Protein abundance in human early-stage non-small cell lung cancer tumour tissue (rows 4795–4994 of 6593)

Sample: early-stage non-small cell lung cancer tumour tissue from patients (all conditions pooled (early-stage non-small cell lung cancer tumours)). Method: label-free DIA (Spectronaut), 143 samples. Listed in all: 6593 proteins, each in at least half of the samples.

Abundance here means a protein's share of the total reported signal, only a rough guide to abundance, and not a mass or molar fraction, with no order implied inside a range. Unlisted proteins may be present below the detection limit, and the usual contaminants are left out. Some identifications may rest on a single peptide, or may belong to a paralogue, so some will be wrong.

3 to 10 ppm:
Gene,Description
ABCB6,ATP-binding cassette sub-family B member 6
ACSF3,"Malonate--CoA ligase ACSF3, mitochondrial"
ACSS3,"Acyl-CoA synthetase short-chain family member 3, mitochondrial"
ADSS1,Adenylosuccinate synthetase isozyme 1
AMACR,Alpha-methylacyl-CoA racemase
ANG,Angiogenin
ANKLE2,Ankyrin repeat and LEM domain-containing protein 2
ANKS1A,Ankyrin repeat and SAM domain-containing protein 1A
ANPEP,Aminopeptidase N
AP1G2,AP-1 complex subunit gamma-like 2
APOC3,Apolipoprotein C-III
AQP5,Aquaporin-5
ARB2A,Cotranscriptional regulator ARB2A
ARSD,Arylsulfatase D
ATM,Serine-protein kinase ATM
ATPAF2,ATP synthase mitochondrial F1 complex assembly factor 2
AUH,"Methylglutaconyl-CoA hydratase, mitochondrial"
B3GALT6,"Beta-1,3-galactosyltransferase 6"
BCR,Breakpoint cluster region protein
BTAF1,TATA-binding protein-associated factor 172
C1GALT1C1,C1GALT1-specific chaperone 1
C6orf47,Uncharacterized protein C6orf47
CA4,Carbonic anhydrase 4
CAAP1,Caspase activity and apoptosis inhibitor 1
CBR4,3-oxoacyl-[acyl-carrier-protein] reductase
CCDC12,Coiled-coil domain-containing protein 12
CCNY,Cyclin-Y
CD101,Immunoglobulin superfamily member 2
CD109,CD109 antigen
CD3D,T-cell surface glycoprotein CD3 delta chain
CD93,Complement component C1q receptor
CDA,Cytidine deaminase
CDH11,Cadherin-11
CDK7,Cyclin-dependent kinase 7
CDKN2AIP,CDKN2A-interacting protein
CDV3,Protein CDV3 homolog
CEBPB,CCAAT/enhancer-binding protein beta
CEMIP2,Cell surface hyaluronidase CEMIP2
CFP,Properdin
CHMP4C,Charged multivesicular body protein 4c
CLIP2,CAP-Gly domain-containing linker protein 2
CMTR1,Cap-specific mRNA (nucleoside-2'-O-)-methyltransferase 1
CNNM3,Metal transporter CNNM3
COL4A1,Collagen alpha-1(IV) chain
COL6A5,Collagen alpha-5(VI) chain
COX11,"Cytochrome c oxidase assembly protein COX11, mitochondrial"
CPTP,Ceramide-1-phosphate transfer protein
CWC27,Spliceosome-associated protein CWC27 homolog
CXorf38,Uncharacterized protein CXorf38
DCP1A,mRNA-decapping enzyme 1A
DDX10,Probable ATP-dependent RNA helicase DDX10
DDX60L,Probable ATP-dependent RNA helicase DDX60-like
DEPTOR,DEP domain-containing mTOR-interacting protein
DHX16,Pre-mRNA-splicing factor ATP-dependent RNA helicase DHX16
DMBT1,Scavenger receptor cysteine-rich domain-containing protein DMBT1
DOCK9,Dedicator of cytokinesis protein 9
DOK3,Docking protein 3
DSG3,Desmoglein-3
DUSP11,RNA/RNP complex-1-interacting phosphatase
EIF3C,Eukaryotic translation initiation factor 3 subunit C
ELMO3,Engulfment and cell motility protein 3
ELOA,Elongin-A
ENTPD3,Ectonucleoside triphosphate diphosphohydrolase 3
EPHX2,Bifunctional epoxide hydrolase 2
EPN2,Epsin-2
ESAM,Endothelial cell-selective adhesion molecule
EXOC7,Exocyst complex component 7
F12,Coagulation factor XII
F3,Tissue factor
FA2H,Fatty acid 2-hydroxylase
FAM177A1,Protein FAM177A1
FCGBP,IgGFc-binding protein
FER,Tyrosine-protein kinase Fer
FGD2,"FYVE, RhoGEF and PH domain-containing protein 2"
FSTL4,Follistatin-related protein 4
FTO,Alpha-ketoglutarate-dependent dioxygenase FTO
FXYD3,FXYD domain-containing ion transport regulator 3
GNPAT,Dihydroxyacetone phosphate acyltransferase
GPD1,"Glycerol-3-phosphate dehydrogenase [NAD(+)], cytoplasmic"
GPT2,Alanine aminotransferase 2
GTF3C5,General transcription factor 3C polypeptide 5
H1-1,Histone H1.1
HEATR5A,HEAT repeat-containing protein 5A
HGF,Hepatocyte growth factor
HGSNAT,Heparan-alpha-glucosaminide N-acetyltransferase
HID1,Protein HID1
HIP1R,Huntingtin-interacting protein 1-related protein
IGFBPL1,Insulin-like growth factor-binding protein-like 1
INTS1,Integrator complex subunit 1
INTS13,Integrator complex subunit 13
IPO11,Importin-11
ITM2B,Integral membrane protein 2B
ITPK1,Inositol-tetrakisphosphate 1-kinase
KIF11,Kinesin-like protein KIF11
KIF1A,Kinesin-like protein KIF1A
KIF20A,Kinesin-like protein KIF20A
LARGE2,Xylosyl- and glucuronyltransferase LARGE2
LFNG,"Beta-1,3-N-acetylglucosaminyltransferase lunatic fringe"
LIME1,Lck-interacting transmembrane adapter 1
LPA,Apolipoprotein(a)
MAEA,E3 ubiquitin-protein transferase MAEA
MAGEB2,Melanoma-associated antigen B2
MAP1A,Microtubule-associated protein 1A
MAP4K4,Mitogen-activated protein kinase kinase kinase kinase 4
MAX,Protein max
MEAF6,Chromatin modification-related protein MEAF6
MICALL1,MICAL-like protein 1
MOCS2,molybdenum cofactor synthesis 2
NFIX,Nuclear factor 1 X-type
PADI4,Protein-arginine deiminase type-4
PAG1,Phosphoprotein associated with glycosphingolipid-enriched microdomains 1
PATL1,Protein PAT1 homolog 1
PES1,Pescadillo homolog
PLCB3,"1-phosphatidylinositol 4,5-bisphosphate phosphodiesterase beta-3"
POLD3,DNA polymerase delta subunit 3
POLR1A,DNA-directed RNA polymerase I subunit RPA1
PPP1R2,Protein phosphatase inhibitor 2
PPP2R5C,Serine/threonine-protein phosphatase 2A 56 kDa regulatory subunit gamma isoform
PROX1,Prospero homeobox protein 1
PRSS23,Serine protease 23
PRTFDC1,Phosphoribosyltransferase domain-containing protein 1
PTBP3,Polypyrimidine tract-binding protein 3
PTP4A1,Protein tyrosine phosphatase type IVA 1
PTPRZ1,Receptor-type tyrosine-protein phosphatase zeta
PYHIN1,Pyrin and HIN domain-containing protein 1
RBM26,RNA-binding protein 26
RBM42,RNA-binding protein 42
RBM6,RNA-binding protein 6
RDH10,Retinol dehydrogenase 10
RGS19,Regulator of G-protein signaling 19
RIN3,Ras and Rab interactor 3
RNASE4,Ribonuclease 4
RNF214,RING finger protein 214
ROR2,Tyrosine-protein kinase transmembrane receptor ROR2
RPF1,Ribosome production factor 1
RTL8A/RTL8C,Retrotransposon Gag-like protein 8A
SAA1,Serum amyloid A-1 protein
SAP30BP,SAP30-binding protein
SCD,Stearoyl-CoA desaturase
SDCBP2,Syntenin-2
SDF2,Stromal cell-derived factor 2
SDHD,"Succinate dehydrogenase [ubiquinone] cytochrome b small subunit, mitochondrial"
SF3B5,Splicing factor 3B subunit 5
SGCB,Beta-sarcoglycan
SGF29,SAGA-associated factor 29
SH3BP4,SH3 domain-binding protein 4
SIPA1L3,Signal-induced proliferation-associated 1-like protein 3
SIRT2,NAD-dependent protein deacetylase sirtuin-2
SLC12A9,Solute carrier family 12 member 9
SLC27A4,Long-chain fatty acid transport protein 4
SLC39A4,Zinc transporter ZIP4
SMARCA1,SWI/SNF-related matrix-associated actin-dependent regulator of chromatin subfamily A member 1
SMARCD1,SWI/SNF-related matrix-associated actin-dependent regulator of chromatin subfamily D member 1
SMARCD2,SWI/SNF-related matrix-associated actin-dependent regulator of chromatin subfamily D member 2
SMG8,Nonsense-mediated mRNA decay factor SMG8
SMG9,Nonsense-mediated mRNA decay factor SMG9
SPP1,Osteopontin
SRBD1,S1 RNA-binding domain-containing protein 1
SSC5D,Soluble scavenger receptor cysteine-rich domain-containing protein SSC5D
ST14,Suppressor of tumorigenicity 14 protein
STEAP4,Metalloreductase STEAP4
STX6,Syntaxin-6
STXBP5,Syntaxin-binding protein 5
SULT1A3/SULT1A4,Sulfotransferase 1A3
SYNE3,Nesprin-3
TAB1,TGF-beta-activated kinase 1 and MAP3K7-binding protein 1
TACC1,Transforming acidic coiled-coil-containing protein 1
TANGO2,Transport and Golgi organization protein 2 homolog
TAOK3,Serine/threonine-protein kinase TAO3
TBC1D2,TBC1 domain family member 2A
TFCP2,Alpha-globin transcription factor CP2
TGFB1,Transforming growth factor beta-1 proprotein
THEMIS2,Protein THEMIS2
TIMM10,Mitochondrial import inner membrane translocase subunit Tim10
TMA16,Translation machinery-associated protein 16
TMC4,transmembrane channel like 4
TOR4A,Torsin-4A
TOX4,TOX high mobility group box family member 4
TRAPPC12,Trafficking protein particle complex subunit 12
TRIM24,Transcription intermediary factor 1-alpha
TRMT1L,tRNA (guanine(27)-N(2))-dimethyltransferase
TSPAN1,Tetraspanin-1
TUBGCP3,Gamma-tubulin complex component 3
UTP14A,U3 small nucleolar RNA-associated protein 14 homolog A
WAC,WW domain-containing adapter protein with coiled-coil
WAPL,Wings apart-like protein homolog
WIPI2,WD repeat domain phosphoinositide-interacting protein 2
WNK2,Serine/threonine-protein kinase WNK2
YARS2,"Tyrosine--tRNA ligase, mitochondrial"
YES1,Tyrosine-protein kinase Yes
YJU2,Splicing factor YJU2
YTHDF2,YTH domain-containing family protein 2
ZCCHC8,Zinc finger CCHC domain-containing protein 8
ZCCHC9,Zinc finger CCHC domain-containing protein 9
ZDHHC13,Palmitoyltransferase ZDHHC13
ZFYVE9,Zinc finger FYVE domain-containing protein 9
ZMYM2,Zinc finger MYM-type protein 2
ZNF579,Zinc finger protein 579
ZNF598,zinc finger protein 598
ZZEF1,Zinc finger ZZ-type and EF-hand domain-containing protein 1